High mobility group protein, putative (Tc00.1047053507951.114), Trypanosoma cruzi

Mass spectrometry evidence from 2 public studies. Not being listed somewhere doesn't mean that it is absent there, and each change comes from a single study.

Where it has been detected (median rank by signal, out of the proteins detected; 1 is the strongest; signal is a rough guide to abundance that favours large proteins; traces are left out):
- amastigotes: #520 of 4700 (1 study)
- epimastigotes: #750 of 7500 (1 study)
- cultured cells: #600 of 1900 (1 study)
- trypomastigotes: #840 of 3400 (1 study)
- cultured cells: #640 of 1900 (1 study)